ras-related protein Rap-1A isoform X1 (XP_020945693.1), Sus scrofa

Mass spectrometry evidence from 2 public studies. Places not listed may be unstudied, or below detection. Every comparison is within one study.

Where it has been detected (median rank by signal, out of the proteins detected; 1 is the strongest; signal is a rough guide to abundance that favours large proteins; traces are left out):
* heart: no. 440 of 1300 (2 studies, 410 to 480)
* skeletal muscle (thigh): no. 670 of 1700 (1 study)
* skeletal muscle (upper arm): no. 700 of 1600 (1 study)
* skeletal muscle: no. 670 of 1400 (1 study)